== Proteome of CT26 colon carcinoma tumors grown in syngeneic mice (rows 1–240 of 10091) ==

CT26 is a chemically induced, undifferentiated colon carcinoma line from BALB/c mice. Grown in immunocompetent BALB/c hosts, it forms tumors that contain cancer cells together with host stroma and immune cells. Whole tumors were lysed and measured by data-independent acquisition mass spectrometry, as part of a panel of syngeneic models compared for immunotherapy response.

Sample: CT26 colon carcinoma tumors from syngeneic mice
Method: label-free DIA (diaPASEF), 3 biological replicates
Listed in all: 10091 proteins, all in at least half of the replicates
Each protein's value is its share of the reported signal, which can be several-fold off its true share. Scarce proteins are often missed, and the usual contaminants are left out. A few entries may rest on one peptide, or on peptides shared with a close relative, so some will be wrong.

gene name	accession	protein name	amount (%)
Acta2	P62737	Actin, aortic smooth muscle	1.5
H4c1	P62806	Histone H4	1.4
Vim	P20152	Vimentin	1.1
Anxa5	P48036	Annexin A5	1.1
Lgals1	P16045	Galectin-1	0.98
Alb	P07724	Albumin	0.79
Anxa2	P07356	Annexin A2	0.76
Hist1h2af	Q8CGP5	Histone H2A type 1-F	0.72
Rps27a	P62983	Ubiquitin-ribosomal protein eS31 fusion protein	0.7
Actb	P60710	Actin, cytoplasmic 1	0.69
Mdh2	P08249	Malate dehydrogenase, mitochondrial	0.67
Tubb4b	P68372	Tubulin beta-4B chain	0.56
Hsp90b1	P08113	Endoplasmin	0.54
Atp5f1b	P56480	ATP synthase F(1) complex catalytic subunit beta, mitochondrial	0.5
Hbb-b1	P02088	Hemoglobin subunit beta-1	0.46
Slc25a5	P51881	ADP/ATP translocase 2	0.46
Hba	P01942	Hemoglobin subunit alpha	0.44
Tuba1b	P05213	Tubulin alpha-1B chain	0.44
H3c2	P84228	Histone H3.2	0.44
Gapdh	P16858	Glyceraldehyde-3-phosphate dehydrogenase	0.43
Pdia3	P27773	Protein disulfide-isomerase A3	0.41
Hspa9	P38647	Stress-70 protein, mitochondrial	0.4
Anxa3	O35639	Annexin A3	0.36
Hsp90ab1	P11499	Heat shock protein HSP 90-beta	0.36
Anxa1	P10107	Annexin A1	0.35
Lmna	P48678	Prelamin-A/C	0.34
Slc25a3	Q8VEM8	Solute carrier family 25 member 3	0.34
Hspa8	P63017	Heat shock cognate 71 kDa protein	0.33
Rpl4	Q9D8E6	Large ribosomal subunit protein uL4	0.33
S100a6	P14069	Protein S100-A6	0.32
Hspa5	P20029	Endoplasmic reticulum chaperone BiP	0.32
Aldh2	P47738	Aldehyde dehydrogenase, mitochondrial	0.31
S100a10	P08207	Protein S100-A10	0.31
Atp5f1a	Q03265	ATP synthase F(1) complex subunit alpha, mitochondrial	0.31
Eef1a1	P10126	Elongation factor 1-alpha 1	0.3
Hspe1	Q64433	10 kDa heat shock protein, mitochondrial	0.3
Plec	Q9QXS1	Plectin	0.3
Hspa1b	P17879	Heat shock 70 kDa protein 1B	0.3
Calr	P14211	Calreticulin	0.29
Tpm3	P21107	Tropomyosin alpha-3 chain	0.29
Ppia	P17742	Peptidyl-prolyl cis-trans isomerase A	0.29
Rack1	P68040	Small ribosomal subunit protein RACK1	0.28
Hspd1	P63038	60 kDa heat shock protein, mitochondrial	0.28
Pkm	P52480	Pyruvate kinase PKM	0.28
Ldha	P06151	L-lactate dehydrogenase A chain	0.27
H2-D1	P01900	H-2 class I histocompatibility antigen, D-D alpha chain	0.25
Rps9	Q6ZWN5	Small ribosomal subunit protein uS4	0.24
Pgk1	P09411	Phosphoglycerate kinase 1	0.24
Rps3	P62908	Small ribosomal subunit protein uS3	0.24
Hnrnpk	P61979	Heterogeneous nuclear ribonucleoprotein K	0.23
Mif	P34884	Macrophage migration inhibitory factor	0.23
H2bc7	P10853	Histone H2B type 1-F/J/L	0.22
Ran	P62827	GTP-binding nuclear protein Ran	0.22
Hnrnpa2b1	O88569	Heterogeneous nuclear ribonucleoproteins A2/B1	0.22
Phb1	P67778	Prohibitin 1	0.21
Rpsa	P14206	Small ribosomal subunit protein uS2	0.21
Actn1	Q7TPR4	Alpha-actinin-1	0.21
Rps25	P62852	Small ribosomal subunit protein eS25	0.21
Hnrnpu	Q8VEK3	Heterogeneous nuclear ribonucleoprotein U	0.21
Rplp0	P14869	Large ribosomal subunit protein uL10	0.21
Rpl7	P14148	Large ribosomal subunit protein uL30	0.21
Ywhaz	P63101	14-3-3 protein zeta/delta	0.2
Cyb5r3	Q9DCN2	NADH-cytochrome b5 reductase 3	0.2
Hnrnpa3	Q8BG05	Heterogeneous nuclear ribonucleoprotein A3	0.2
Pdia6	Q922R8	Protein disulfide-isomerase A6	0.2
Hnrnph1	O35737	Heterogeneous nuclear ribonucleoprotein H	0.19
Ncl	P09405	Nucleolin	0.19
Rpl30	P62889	Large ribosomal subunit protein eL30	0.19
Hic2	Q9JLZ6	Hypermethylated in cancer 2 protein	0.19
Cfl1	P18760	Cofilin-1	0.19
Rps6	P62754	Small ribosomal subunit protein eS6	0.19
Rps5	P97461	Small ribosomal subunit protein uS7	0.18
Rpl18	P35980	Large ribosomal subunit protein eL18	0.18
S100a4	P07091	Protein S100-A4	0.18
Srsf1	Q6PDM2	Serine/arginine-rich splicing factor 1	0.18
Rps8	P62242	Small ribosomal subunit protein eS8	0.18
Slc25a4	P48962	ADP/ATP translocase 1	0.18
Phb2	O35129	Prohibitin-2	0.18
Eno1	P17182	Alpha-enolase	0.17
Vdac2	Q60930	Non-selective voltage-gated ion channel VDAC2	0.17
Rpl27a	P14115	Large ribosomal subunit protein uL15	0.17
Rplp2	P99027	Large ribosomal subunit protein P2	0.17
Got2	P05202	Aspartate aminotransferase, mitochondrial	0.17
Ddx17	Q501J6	Probable ATP-dependent RNA helicase DDX17	0.17
Rpl11	Q9CXW4	Large ribosomal subunit protein uL5	0.17
Cox4i1	P19783	Cytochrome c oxidase subunit 4 isoform 1, mitochondrial	0.17
Ywhab	Q9CQV8	14-3-3 protein beta/alpha	0.17
Aldoa	P05064	Fructose-bisphosphate aldolase A	0.16
Rdx	P26043	Radixin	0.16
Pcbp2	Q61990	Poly(rC)-binding protein 2	0.16
Txn	P10639	Thioredoxin	0.16
Anxa4	P97429	Annexin A4	0.16
Calu	O35887	Calumenin	0.16
Rpl8	P62918	Large ribosomal subunit protein uL2	0.16
Hspa2	P17156	Heat shock-related 70 kDa protein 2	0.16
Apoa1	Q00623	Apolipoprotein A-I	0.16
Phgdh	Q61753	D-3-phosphoglycerate dehydrogenase	0.16
Rpl6	P47911	Large ribosomal subunit protein eL6	0.16
Rps16	P14131	Small ribosomal subunit protein uS9	0.16
Tf	Q921I1	Serotransferrin	0.15
Rps12	P63323	Small ribosomal subunit protein eS12	0.15
Eef2	P58252	Elongation factor 2	0.15
Capg	P24452	Macrophage-capping protein	0.15
Rpl19	P84099	Large ribosomal subunit protein eL19	0.15
Gnb1	P62874	Guanine nucleotide-binding protein G(I)/G(S)/G(T) subunit beta-1	0.15
Rpl31	P62900	Large ribosomal subunit protein eL31	0.15
Rtn4	Q99P72	Reticulon-4	0.15
Tubb2a	Q7TMM9	Tubulin beta-2A chain	0.15
Ddost	O54734	Dolichyl-diphosphooligosaccharide--protein glycosyltransferase 48 kDa subunit	0.15
Tpi1	P17751	Triosephosphate isomerase	0.15
Fbl	P35550	rRNA 2'-O-methyltransferase fibrillarin	0.14
Mtco2	P00405	Cytochrome c oxidase subunit 2	0.14
Vdac1	Q60932	Non-selective voltage-gated ion channel VDAC1	0.14
Ptbp1	P17225	Polypyrimidine tract-binding protein 1	0.14
Pabpc1	P29341	Polyadenylate-binding protein 1	0.14
Rps18	P62270	Small ribosomal subunit protein uS13	0.14
Uqcrc1	Q9CZ13	Cytochrome b-c1 complex subunit 1, mitochondrial	0.14
Rps4x	P62702	Small ribosomal subunit protein eS4	0.14
Myl6	Q60605	Myosin light polypeptide 6	0.14
P4hb	P09103	Protein disulfide-isomerase	0.14
Rab7a	P51150	Ras-related protein Rab-7a	0.13
Pfn1	P62962	Profilin-1	0.13
Vcp	Q01853	Transitional endoplasmic reticulum ATPase	0.13
Cs	Q9CZU6	Citrate synthase, mitochondrial	0.13
Rps3a	P97351	Small ribosomal subunit protein eS1	0.13
Pebp1	P70296	Phosphatidylethanolamine-binding protein 1	0.13
Atp5f1d	Q9D3D9	ATP synthase F(1) complex subunit delta, mitochondrial	0.13
Esd	Q9R0P3	S-formylglutathione hydrolase	0.13
Rpl18a	P62717	Large ribosomal subunit protein eL20	0.13
Tbr1	Q64336	T-box brain protein 1	0.13
Hnrnpl	Q8R081	Heterogeneous nuclear ribonucleoprotein L	0.13
Arhgdia	Q99PT1	Rho GDP-dissociation inhibitor 1	0.13
Rpl10	Q6ZWV3	Large ribosomal subunit protein uL16	0.13
Ppib	P24369	Peptidyl-prolyl cis-trans isomerase B	0.13
Pcbp1	P60335	Poly(rC)-binding protein 1	0.13
Glud1	P26443	Glutamate dehydrogenase 1, mitochondrial	0.13
Rpl13a	P19253	Large ribosomal subunit protein uL13	0.12
Pgam1	Q9DBJ1	Phosphoglycerate mutase 1	0.12
Ywhae	P62259	14-3-3 protein epsilon	0.12
Rps13	P62301	Small ribosomal subunit protein uS15	0.12
Actn4	P57780	Alpha-actinin-4	0.12
Myl6b	Q8CI43	Myosin light chain 6B	0.12
Kif5b	Q61768	Kinesin-1 heavy chain	0.12
Rpl14	Q9CR57	Large ribosomal subunit protein eL14	0.12
Hnrnpab	Q99020	Heterogeneous nuclear ribonucleoprotein A/B	0.12
Rps19	Q9CZX8	Small ribosomal subunit protein eS19	0.12
Rps14	P62264	Small ribosomal subunit protein uS11	0.12
Serpinh1	P19324	Serpin H1	0.12
Hsp90aa1	P07901	Heat shock protein HSP 90-alpha	0.12
Rap1a	P62835	Ras-related protein Rap-1A	0.12
Nme2	Q01768	Nucleoside diphosphate kinase B	0.12
Atp5pd	Q9DCX2	ATP synthase peripheral stalk subunit d, mitochondrial	0.12
Tapbp	Q9R233	Tapasin	0.12
Rpl15	Q9CZM2	Large ribosomal subunit protein eL15	0.11
Cct3	P80318	T-complex protein 1 subunit gamma	0.11
Myh9	Q8VDD5	Myosin-9	0.11
Gsto1	O09131	Glutathione S-transferase omega-1	0.11
Prdx5	P99029	Peroxiredoxin-5, mitochondrial	0.11
Gnai2	P08752	Guanine nucleotide-binding protein G(i) subunit alpha-2	0.11
Serpina1b	P22599	Alpha-1-antitrypsin 1-2	0.11
Rpl23a	P62751	Large ribosomal subunit protein uL23	0.11
Rpn1	Q91YQ5	Dolichyl-diphosphooligosaccharide--protein glycosyltransferase subunit 1	0.11
Eef1d	P57776	Elongation factor 1-delta	0.11
Cltc	Q68FD5	Clathrin heavy chain 1	0.11
Cyc1	Q9D0M3	Cytochrome c1, heme protein, mitochondrial	0.11
Set	Q9EQU5	Protein SET	0.11
Ywhaq	P68254	14-3-3 protein theta	0.11
Ehd2	Q8BH64	EH domain-containing protein 2	0.11
Tagln2	Q9WVA4	Transgelin-2	0.11
Rpl7a	P12970	Large ribosomal subunit protein eL8	0.1
Ssr4	Q62186	Translocon-associated protein subunit delta	0.1
Uqcrc2	Q9DB77	Cytochrome b-c1 complex subunit 2, mitochondrial	0.1
Psme1	P97371	Proteasome activator complex subunit 1	0.1
Arf1	P84078	ADP-ribosylation factor 1	0.1
Bsg	P18572	Basigin	0.1
Cep112	Q5PR68	Centrosomal protein of 112 kDa	0.1
Srsf3	P84104	Serine/arginine-rich splicing factor 3	0.1
Lrrc59	Q922Q8	Leucine-rich repeat-containing protein 59	0.1
Plp2	Q9R1Q7	Proteolipid protein 2	0.1
Myof	Q69ZN7	Myoferlin	0.1
Shmt2	Q9CZN7	Serine hydroxymethyltransferase, mitochondrial	0.1
Eif4a1	P60843	Eukaryotic initiation factor 4A-I	0.1
Rps21	Q9CQR2	Small ribosomal subunit protein eS21	0.1
Vdac3	Q60931	Non-selective voltage-gated ion channel VDAC3	0.1
Slc3a2	P10852	Amino acid transporter heavy chain SLC3A2	0.099
Cox5a	P12787	Cytochrome c oxidase subunit 5A, mitochondrial	0.098
Snu13	Q9D0T1	NHP2-like protein 1	0.098
Rpl28	P41105	Large ribosomal subunit protein eL28	0.098
Atp1a1	Q8VDN2	Sodium/potassium-transporting ATPase subunit alpha-1	0.097
Rpn2	Q9DBG6	Dolichyl-diphosphooligosaccharide--protein glycosyltransferase subunit 2	0.097
Snrpg	P62309	Small nuclear ribonucleoprotein G	0.097
Rpl13	P47963	Large ribosomal subunit protein eL13	0.096
Ddx39b	Q9Z1N5	Spliceosome RNA helicase Ddx39b	0.096
Rpl23	P62830	Large ribosomal subunit protein uL14	0.096
Tpm4	Q6IRU2	Tropomyosin alpha-4 chain	0.095
Tcp1	P11983	T-complex protein 1 subunit alpha	0.095
Hnrnpm	Q9D0E1	Heterogeneous nuclear ribonucleoprotein M	0.095
Pdia4	P08003	Protein disulfide-isomerase A4	0.094
Rpl17	Q9CPR4	Large ribosomal subunit protein uL22	0.094
Eftud2	O08810	116 kDa U5 small nuclear ribonucleoprotein component	0.094
Aco2	Q99KI0	Aconitate hydratase, mitochondrial	0.093
Gpi	P06745	Glucose-6-phosphate isomerase	0.093
Stip1	Q60864	Stress-induced-phosphoprotein 1	0.093
Nap1l1	P28656	Nucleosome assembly protein 1-like 1	0.093
Por	P37040	NADPH--cytochrome P450 reductase	0.092
Idh2	P54071	Isocitrate dehydrogenase [NADP], mitochondrial	0.092
Clic1	Q9Z1Q5	Chloride intracellular channel protein 1	0.092
Rps7	P62082	Small ribosomal subunit protein eS7	0.092
Lcp1	Q61233	Plastin-2	0.092
Ywhag	P61982	14-3-3 protein gamma	0.092
Rps2	P25444	Small ribosomal subunit protein uS5	0.091
Eef1g	Q9D8N0	Elongation factor 1-gamma	0.09
Rpl12	P35979	Large ribosomal subunit protein uL11	0.09
Atp5f1c	Q91VR2	ATP synthase F(1) complex subunit gamma, mitochondrial	0.09
Flna	Q8BTM8	Filamin-A	0.089
Canx	P35564	Calnexin	0.089
Pdha1	P35486	Pyruvate dehydrogenase E1 component subunit alpha, somatic form, mitochondrial	0.089
Atp1a2	Q6PIE5	Sodium/potassium-transporting ATPase subunit alpha-2	0.089
Atp5me	Q06185	ATP synthase F(0) complex subunit e, mitochondrial	0.087
Rpl5	P47962	Large ribosomal subunit protein uL18	0.087
Cct8	P42932	T-complex protein 1 subunit theta	0.086
Aldh18a1	Q9Z110	Delta-1-pyrroline-5-carboxylate synthase	0.086
Sdha	Q8K2B3	Succinate dehydrogenase [ubiquinone] flavoprotein subunit, mitochondrial	0.086
Acadl	P51174	Long-chain specific acyl-CoA dehydrogenase, mitochondrial	0.086
Aqp1	Q02013	Aquaporin-1	0.086
Gsn	P13020	Gelsolin	0.086
Rpl36	P47964	Large ribosomal subunit protein eL36	0.086
Atp5pb	Q9CQQ7	ATP synthase peripheral stalk subunit b, mitochondrial	0.086
Cavin1	O54724	Caveolae-associated protein 1	0.085
Etfb	Q9DCW4	Electron transfer flavoprotein subunit beta	0.085
Hnrnpc	Q9Z204	Heterogeneous nuclear ribonucleoproteins C1/C2	0.085
Mdh1	P14152	Malate dehydrogenase, cytoplasmic	0.085
Rps10	P63325	Small ribosomal subunit protein eS10	0.085
Dad1	P61804	Dolichyl-diphosphooligosaccharide--protein glycosyltransferase subunit DAD1	0.084
H1-3	P43277	Histone H1.3	0.084
Lmnb2	P21619	Lamin-B2	0.083
Srsf7	Q8BL97	Serine/arginine-rich splicing factor 7	0.083
Flnb	Q80X90	Filamin-B	0.083
Sdhb	Q9CQA3	Succinate dehydrogenase [ubiquinone] iron-sulfur subunit, mitochondrial	0.083
Arpc4	P59999	Actin-related protein 2/3 complex subunit 4	0.083

Several annexins (A1, A2, A3 and A5), S100-A6 and S100-A10, galectin-1 and vimentin rank highly, in line with the mesenchymal-like character often described for CT26. The MHC class I chain detected is the D-d allele, matching the BALB/c H-2d haplotype. Albumin and haemoglobin reflect blood within the tumor.